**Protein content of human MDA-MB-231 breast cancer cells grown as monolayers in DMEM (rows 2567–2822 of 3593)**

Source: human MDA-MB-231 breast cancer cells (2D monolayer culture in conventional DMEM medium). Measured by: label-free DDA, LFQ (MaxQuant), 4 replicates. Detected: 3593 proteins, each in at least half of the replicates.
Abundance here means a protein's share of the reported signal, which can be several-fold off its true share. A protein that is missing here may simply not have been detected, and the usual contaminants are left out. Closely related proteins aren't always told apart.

2567. PDS5B, Sister chromatid cohesion protein PDS5 homolog B; 26 ppm
2568. EMC7, Endoplasmic reticulum membrane protein complex subunit 7; 26 ppm
2569. MOB3A, MOB kinase activator 3A; 26 ppm
2570. SMAP1, Stromal membrane-associated protein 1; 26 ppm
2571. NT5DC1, 5'-nucleotidase domain-containing protein 1; 26 ppm
2572. LAMC1, Laminin subunit gamma-1; 26 ppm
2573. LMAN2L, VIP36-like protein; 26 ppm
2574. GOPC, Golgi-associated PDZ and coiled-coil motif-containing protein; 26 ppm
2575. TP53BP1, TP53-binding protein 1; 26 ppm
2576. AASS, Alpha-aminoadipic semialdehyde synthase, mitochondrial; 26 ppm
2577. ATP6V1G1, V-type proton ATPase subunit G 1; 26 ppm
2578. RFTN1, Raftlin; 26 ppm
2579. STK4/STK3, Serine/threonine-protein kinase 4; 26 ppm
2580. PXDN, Peroxidasin homolog; 26 ppm
2581. CD276, CD276 antigen; 26 ppm
2582. TIMM13, Mitochondrial import inner membrane translocase subunit Tim13; 26 ppm
2583. PSEN1, Presenilin-1; 26 ppm
2584. MRPL13, Large ribosomal subunit protein uL13m; 26 ppm
2585. DNASE2, Deoxyribonuclease-2-alpha; 26 ppm
2586. NT5C3A, Cytosolic 5'-nucleotidase 3A; 26 ppm
2587. POLR2C, DNA-directed RNA polymerase II subunit RPB3; 26 ppm
2588. RPF2, Ribosome production factor 2 homolog; 26 ppm
2589. FNBP1, Formin-binding protein 1; 26 ppm
2590. AIDA, Axin interactor, dorsalization-associated protein; 26 ppm
2591. SCPEP1, Retinoid-inducible serine carboxypeptidase; 26 ppm
2592. PMPCB, Mitochondrial-processing peptidase subunit beta; 26 ppm
2593. LSM14A, Protein LSM14 homolog A; 26 ppm
2594. ITM2C, Integral membrane protein 2C; 26 ppm
2595. Zranb2, Zinc finger Ran-binding domain-containing protein 2; 25 ppm
2596. Smarca4, SWI/SNF-related matrix-associated actin-dependent regulator of chromatin subfamily A member 4; 25 ppm
2597. PUM1, Pumilio homolog 1; 25 ppm
2598. SAP30BP, SAP30-binding protein; 25 ppm
2599. PITPNA, Phosphatidylinositol transfer protein alpha isoform; 25 ppm
2600. RMDN3, Regulator of microtubule dynamics protein 3; 25 ppm
2601. USP24, Ubiquitin carboxyl-terminal hydrolase 24; 25 ppm
2602. STRN3, Striatin-3; 25 ppm
2603. TMX3, Protein disulfide-isomerase TMX3; 25 ppm
2604. INTS3, Integrator complex subunit 3; 25 ppm
2605. SMARCA1, SWI/SNF-related matrix-associated actin-dependent regulator of chromatin subfamily A member 1; 25 ppm
2606. CPSF2, Cleavage and polyadenylation specificity factor subunit 2; 25 ppm
2607. TRIM47, E3 ubiquitin-protein ligase TRIM47; 25 ppm
2608. EPS15, Epidermal growth factor receptor substrate 15; 25 ppm
2609. COA3, Cytochrome c oxidase assembly factor 3 homolog, mitochondrial; 25 ppm
2610. SPART, Spartin; 25 ppm
2611. CDKN2AIP, CDKN2A-interacting protein; 25 ppm
2612. SLC7A1, High affinity cationic amino acid transporter 1; 25 ppm
2613. EXOSC9, Exosome complex component RRP45; 25 ppm
2614. HECTD1, E3 ubiquitin-protein ligase HECTD1; 25 ppm
2615. ZC3HAV1L, Zinc finger CCCH-type antiviral protein 1-like; 25 ppm
2616. EMC3, ER membrane protein complex subunit 3; 25 ppm
2617. ATRX, Transcriptional regulator ATRX; 25 ppm
2618. ABHD12, Lysophosphatidylserine lipase ABHD12; 25 ppm
2619. PSMG2, Proteasome assembly chaperone 2; 25 ppm
2620. TSC22D4, TSC22 domain family protein 4; 25 ppm
2621. PTDSS1, Phosphatidylserine synthase 1; 25 ppm
2622. NDUFB4, NADH dehydrogenase [ubiquinone] 1 beta subcomplex subunit 4; 25 ppm
2623. MRPS17, Small ribosomal subunit protein uS17m; 25 ppm
2624. MTX1, Metaxin-1; 25 ppm
2625. NOP16, Nucleolar protein 16; 25 ppm
2626. CFAP20, Cilia- and flagella-associated protein 20; 25 ppm
2627. CCDC50, Coiled-coil domain-containing protein 50; 25 ppm
2628. DDX24, ATP-dependent RNA helicase DDX24; 25 ppm
2629. TEX264, Testis-expressed protein 264; 25 ppm
2630. NAPG, Gamma-soluble NSF attachment protein; 25 ppm
2631. QNG1, Queuosine 5'-phosphate N-glycosylase/hydrolase; 25 ppm
2632. MRPS35, Small ribosomal subunit protein mS35; 25 ppm
2633. VPS4A, Vacuolar protein sorting-associated protein 4A; 25 ppm
2634. FCHO2, F-BAR domain only protein 2; 25 ppm
2635. TNFRSF21, Tumor necrosis factor receptor superfamily member 21; 25 ppm
2636. ACSF2, Medium-chain acyl-CoA ligase ACSF2, mitochondrial; 25 ppm
2637. TNFRSF10B, Tumor necrosis factor receptor superfamily member 10B; 25 ppm
2638. DOHH, Deoxyhypusine hydroxylase; 25 ppm
2639. QTRT1, Queuine tRNA-ribosyltransferase catalytic subunit 1; 25 ppm
2640. RNF20, E3 ubiquitin-protein ligase BRE1A; 25 ppm
2641. MXRA8, Matrix remodeling-associated protein 8; 25 ppm
2642. PRRC2A, Protein PRRC2A; 25 ppm
2643. HEXA, Beta-hexosaminidase subunit alpha; 25 ppm
2644. ANKRD28, Serine/threonine-protein phosphatase 6 regulatory ankyrin repeat subunit A; 25 ppm
2645. TBC1D23, TBC1 domain family member 23; 25 ppm
2646. CHERP, Calcium homeostasis endoplasmic reticulum protein; 25 ppm
2647. CAMK1, Calcium/calmodulin-dependent protein kinase type 1; 25 ppm
2648. EXOSC5, Exosome complex component RRP46; 25 ppm
2649. PGAM5, Serine/threonine-protein phosphatase PGAM5, mitochondrial; 25 ppm
2650. DCAF7, DDB1- and CUL4-associated factor 7; 25 ppm
2651. GPKOW, G-patch domain and KOW motifs-containing protein; 25 ppm
2652. GLUL, Glutamine synthetase; 25 ppm
2653. PIP4P1, Type 1 phosphatidylinositol 4,5-bisphosphate 4-phosphatase; 25 ppm
2654. CDC42BPB, Serine/threonine-protein kinase MRCK beta; 25 ppm
2655. CHMP6, Charged multivesicular body protein 6; 24 ppm
2656. SEC16A, Protein transport protein Sec16A; 24 ppm
2657. AAR2, Protein AAR2 homolog; 24 ppm
2658. KLC4, Kinesin light chain 4; 24 ppm
2659. PDXDC1, Pyridoxal-dependent decarboxylase domain-containing protein 1; 24 ppm
2660. KIF13B, Kinesin-like protein KIF13B; 24 ppm
2661. TMEM30A, Cell cycle control protein 50A; 24 ppm
2662. LRBA, Lipopolysaccharide-responsive and beige-like anchor protein; 24 ppm
2663. LOXL2, Lysyl oxidase homolog 2; 24 ppm
2664. MIX23, Protein MIX23; 24 ppm
2665. TMEM87B, Transmembrane protein 87B; 24 ppm
2666. CLASP1, CLIP-associating protein 1; 24 ppm
2667. VPS45, Vacuolar protein sorting-associated protein 45; 24 ppm
2668. ABHD16A, Phosphatidylserine lipase ABHD16A; 24 ppm
2669. RING1, E3 ubiquitin-protein ligase RING1; 24 ppm
2670. VAMP7, Vesicle-associated membrane protein 7; 24 ppm
2671. RFC5, Replication factor C subunit 5; 24 ppm
2672. UHRF1, E3 ubiquitin-protein ligase UHRF1; 24 ppm
2673. PDCL3, Phosducin-like protein 3; 24 ppm
2674. TBL2, Transducin beta-like protein 2; 24 ppm
2675. STXBP3, Syntaxin-binding protein 3; 24 ppm
2676. COL13A1, Collagen alpha-1(XIII) chain; 24 ppm
2677. WBP11, WW domain-binding protein 11; 24 ppm
2678. CLPX, ATP-dependent clpX-like chaperone, mitochondrial; 24 ppm
2679. DUSP23, Dual specificity protein phosphatase 23; 24 ppm
2680. WLS, Protein wntless homolog; 24 ppm
2681. CDK5RAP3, CDK5 regulatory subunit-associated protein 3; 24 ppm
2682. MX1, Interferon-induced GTP-binding protein Mx1; 24 ppm
2683. STAMBPL1, AMSH-like protease; 24 ppm
2684. MRPL45, Large ribosomal subunit protein mL45; 24 ppm
2685. PAK4, Serine/threonine-protein kinase PAK 4; 24 ppm
2686. SP100, Nuclear autoantigen Sp-100; 24 ppm
2687. PPID, Peptidyl-prolyl cis-trans isomerase D; 24 ppm
2688. PPP2R5E, Serine/threonine-protein phosphatase 2A 56 kDa regulatory subunit epsilon isoform; 24 ppm
2689. DHX16, Pre-mRNA-splicing factor ATP-dependent RNA helicase DHX16; 24 ppm
2690. FAM91A1, Protein FAM91A1; 24 ppm
2691. LIN7C, Protein lin-7 homolog C; 24 ppm
2692. CSNK1A1/CSNK1A1L, Casein kinase I isoform alpha; 24 ppm
2693. COL5A1, Collagen alpha-1(V) chain; 24 ppm
2694. GCHFR, GTP cyclohydrolase 1 feedback regulatory protein; 24 ppm
2695. AKT1, RAC-alpha serine/threonine-protein kinase; 24 ppm
2696. AFAP1, Actin filament-associated protein 1; 23 ppm
2697. MRPL23, Large ribosomal subunit protein uL23m; 23 ppm
2698. YIF1B, Protein YIF1B; 23 ppm
2699. RALB, Ras-related protein Ral-B; 23 ppm
2700. CSK, Tyrosine-protein kinase CSK; 23 ppm
2701. NDUFA11, NADH dehydrogenase [ubiquinone] 1 alpha subcomplex subunit 11; 23 ppm
2702. PNPLA6, Patatin-like phospholipase domain-containing protein 6; 23 ppm
2703. PROCR, Endothelial protein C receptor; 23 ppm
2704. PPP4R3A, Serine/threonine-protein phosphatase 4 regulatory subunit 3A; 23 ppm
2705. CSF1, Macrophage colony-stimulating factor 1; 23 ppm
2706. MCAM, Cell surface glycoprotein MUC18; 23 ppm
2707. CEMIP, Cell migration-inducing and hyaluronan-binding protein; 23 ppm
2708. CEP55, Centrosomal protein of 55 kDa; 23 ppm
2709. GSK3A, Glycogen synthase kinase-3 alpha; 23 ppm
2710. RAPH1, Ras-associated and pleckstrin homology domains-containing protein 1; 23 ppm
2711. CHMP1B, Charged multivesicular body protein 1b; 23 ppm
2712. RBPJ, Recombining binding protein suppressor of hairless; 23 ppm
2713. TRAF2, TNF receptor-associated factor 2; 23 ppm
2714. Smarcb1, SWI/SNF-related matrix-associated actin-dependent regulator of chromatin subfamily B member 1; 23 ppm
2715. ARMCX3, Armadillo repeat-containing X-linked protein 3; 23 ppm
2716. Gabarapl2, Gamma-aminobutyric acid receptor-associated protein-like 2; 23 ppm
2717. CDC73, Parafibromin; 23 ppm
2718. SNX17, Sorting nexin-17; 23 ppm
2719. EPM2AIP1, EPM2A-interacting protein 1; 23 ppm
2720. NUDCD3, NudC domain-containing protein 3; 23 ppm
2721. ACP2, Lysosomal acid phosphatase; 23 ppm
2722. KIF2A, Kinesin-like protein KIF2A; 23 ppm
2723. PITHD1, PITH domain-containing protein 1; 23 ppm
2724. LLGL1, Lethal(2) giant larvae protein homolog 1; 23 ppm
2725. LSM4, U6 snRNA-associated Sm-like protein LSm4; 23 ppm
2726. U2SURP, U2 snRNP-associated SURP motif-containing protein; 23 ppm
2727. OSBPL10, Oxysterol-binding protein-related protein 10; 23 ppm
2728. RPE, Ribulose-phosphate 3-epimerase; 23 ppm
2729. ANKFY1, Rabankyrin-5; 23 ppm
2730. ZNF428, Zinc finger protein 428; 23 ppm
2731. CPSF3, Cleavage and polyadenylation specificity factor subunit 3; 23 ppm
2732. TAP2, Antigen peptide transporter 2; 23 ppm
2733. ISOC1, Isochorismatase domain-containing protein 1; 23 ppm
2734. CDC42BPA, Serine/threonine-protein kinase MRCK alpha; 23 ppm
2735. PEG10, Retrotransposon-derived protein PEG10; 23 ppm
2736. SMYD5, Protein-lysine N-trimethyltransferase SMYD5; 23 ppm
2737. SMAD4, Mothers against decapentaplegic homolog 4; 23 ppm
2738. MAP2K3, Dual specificity mitogen-activated protein kinase kinase 3; 23 ppm
2739. NUP58, Nucleoporin p58/p45; 23 ppm
2740. PNPT1, Polyribonucleotide nucleotidyltransferase 1, mitochondrial; 23 ppm
2741. EXOC3, Exocyst complex component 3; 23 ppm
2742. GOLIM4, Golgi integral membrane protein 4; 23 ppm
2743. EXOC4, Exocyst complex component 4; 23 ppm
2744. MAPKAPK3, MAP kinase-activated protein kinase 3; 23 ppm
2745. RSF1, Remodeling and spacing factor 1; 22 ppm
2746. RRP12, RRP12-like protein; 22 ppm
2747. NELFCD, Negative elongation factor C/D; 22 ppm
2748. RB1, Retinoblastoma-associated protein; 22 ppm
2749. NUDT16, U8 snoRNA-decapping enzyme; 22 ppm
2750. UFSP2, Ufm1-specific protease 2; 22 ppm
2751. ARIH1, E3 ubiquitin-protein ligase ARIH1; 22 ppm
2752. GAS6, Growth arrest-specific protein 6; 22 ppm
2753. SPAG7, Sperm-associated antigen 7; 22 ppm
2754. ITCH, E3 ubiquitin-protein ligase Itchy homolog; 22 ppm
2755. DDX60, Probable ATP-dependent RNA helicase DDX60; 22 ppm
2756. DBT, Lipoamide acyltransferase component of branched-chain alpha-keto acid dehydrogenase complex, mitochondrial; 22 ppm
2757. TRIM26, Tripartite motif-containing protein 26; 22 ppm
2758. SMG9, Nonsense-mediated mRNA decay factor SMG9; 22 ppm
2759. MBD3, Methyl-CpG-binding domain protein 3; 22 ppm
2760. RABGGTA, Geranylgeranyl transferase type-2 subunit alpha; 22 ppm
2761. NEK9, Serine/threonine-protein kinase Nek9; 22 ppm
2762. RAB4A, Ras-related protein Rab-4A; 22 ppm
2763. KCT2, Keratinocyte-associated transmembrane protein 2; 22 ppm
2764. SEC24B, Protein transport protein Sec24B; 22 ppm
2765. STAG2, Cohesin subunit SA-2; 22 ppm
2766. CDC42EP2, Cdc42 effector protein 2; 22 ppm
2767. STK26, Serine/threonine-protein kinase 26; 22 ppm
2768. BAD, Bcl2-associated agonist of cell death; 22 ppm
2769. SYNJ2, Synaptojanin-2; 22 ppm
2770. SLC35F2, Solute carrier family 35 member F2; 22 ppm
2771. BABAM1, BRISC and BRCA1-A complex member 1; 22 ppm
2772. TBL3, Transducin beta-like protein 3; 22 ppm
2773. ARHGEF18, Rho guanine nucleotide exchange factor 18; 22 ppm
2774. GPC1, Glypican-1; 22 ppm
2775. HERC5, E3 ISG15--protein ligase HERC5; 22 ppm
2776. CRYBG1, Beta/gamma crystallin domain-containing protein 1; 22 ppm
2777. MRPL19, Large ribosomal subunit protein bL19m; 22 ppm
2778. DUSP12, Dual specificity protein phosphatase 12; 22 ppm
2779. OCRL, Inositol polyphosphate 5-phosphatase OCRL; 22 ppm
2780. OTULIN, Ubiquitin thioesterase otulin; 22 ppm
2781. GGT5, Glutathione hydrolase 5 proenzyme; 22 ppm
2782. ORMDL2/ORMDL1, ORM1-like protein 2; 22 ppm
2783. TRADD, Tumor necrosis factor receptor type 1-associated DEATH domain protein; 22 ppm
2784. PIH1D1, PIH1 domain-containing protein 1; 22 ppm
2785. DPYSL3, Dihydropyrimidinase-related protein 3; 22 ppm
2786. PYCR1, Pyrroline-5-carboxylate reductase 1, mitochondrial; 21 ppm
2787. ALG8, Dolichyl pyrophosphate Glc1Man9GlcNAc2 alpha-1,3-glucosyltransferase; 21 ppm
2788. NTPCR, Cancer-related nucleoside-triphosphatase; 21 ppm
2789. LRRFIP2, Leucine-rich repeat flightless-interacting protein 2; 21 ppm
2790. ZC3H11A, Zinc finger CCCH domain-containing protein 11A; 21 ppm
2791. MRPS23, Small ribosomal subunit protein mS23; 21 ppm
2792. POLR1D, DNA-directed RNA polymerases I and III subunit RPAC2; 21 ppm
2793. LAMTOR2, Ragulator complex protein LAMTOR2; 21 ppm
2794. SCAF4, SR-related and CTD-associated factor 4; 21 ppm
2795. PAPOLA, Poly(A) polymerase alpha; 21 ppm
2796. PPP4R2, Serine/threonine-protein phosphatase 4 regulatory subunit 2; 21 ppm
2797. MRPL50, Large ribosomal subunit protein mL50; 21 ppm
2798. YTHDF2, YTH domain-containing family protein 2; 21 ppm
2799. SMARCE1, SWI/SNF-related matrix-associated actin-dependent regulator of chromatin subfamily E member 1; 21 ppm
2800. ATP2C1, Calcium-transporting ATPase type 2C member 1; 21 ppm
2801. THYN1, Thymocyte nuclear protein 1; 21 ppm
2802. TOM1L2, TOM1-like protein 2; 21 ppm
2803. RNF114, E3 ubiquitin-protein ligase RNF114; 21 ppm
2804. PYM1, Partner of Y14 and mago; 21 ppm
2805. NFKB2, Nuclear factor NF-kappa-B p100 subunit; 21 ppm
2806. BAK1, Bcl-2 homologous antagonist/killer; 21 ppm
2807. QKI, KH domain-containing RNA-binding protein QKI; 21 ppm
2808. PTPRJ, Receptor-type tyrosine-protein phosphatase eta; 21 ppm
2809. PLPBP, Pyridoxal phosphate homeostasis protein; 21 ppm
2810. TRIP13, Pachytene checkpoint protein 2 homolog; 21 ppm
2811. UBXN6, UBX domain-containing protein 6; 21 ppm
2812. ARAF, Serine/threonine-protein kinase A-Raf; 21 ppm
2813. XAB2, Pre-mRNA-splicing factor SYF1; 21 ppm
2814. SCRN2, Secernin-2; 21 ppm
2815. LIMD1, LIM domain-containing protein 1; 21 ppm
2816. PREB, Guanine nucleotide-exchange factor SEC12; 21 ppm
2817. SARS2, Serine--tRNA ligase, mitochondrial; 21 ppm
2818. ASAP1, Arf-GAP with SH3 domain, ANK repeat and PH domain-containing protein 1; 21 ppm
2819. NR3C1, Glucocorticoid receptor; 21 ppm
2820. MXRA7, Matrix-remodeling-associated protein 7; 21 ppm
2821. DIMT1, Dimethyladenosine transferase; 21 ppm
2822. WDR36, WD repeat-containing protein 36; 21 ppm